Oryza sativa GER5 (Germin-like protein 8-14)

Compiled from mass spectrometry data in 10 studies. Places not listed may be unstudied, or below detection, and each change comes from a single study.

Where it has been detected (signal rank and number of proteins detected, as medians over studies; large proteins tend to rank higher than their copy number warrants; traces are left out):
- shoot (Oryza sativa with Rhizoctonia solani) — rank 37 of 4300 (1 study)
- shoot — rank 44 of 4300 (1 study)
- leaf (Oryza sativa with Schizotetranychus oryzae) — rank 30 of 510 (1 study)
- leaf — rank 92 of 4500 (8 studies, middle half 24 to 200)
- seedling — rank 160 of 4200 (1 study)
- leaf (Oryza sativa with Magnaporthe oryzae) — rank 150 of 2300 (1 study)
- seed — rank 3700 of 6000 (1 study)

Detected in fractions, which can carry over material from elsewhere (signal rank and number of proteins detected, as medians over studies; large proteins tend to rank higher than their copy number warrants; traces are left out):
- shoot, extracellular vesicles (Oryza sativa with Rhizoctonia solani) — rank 200 of 3300 (1 study)
- shoot, extracellular vesicles — rank 800 of 3900 (1 study)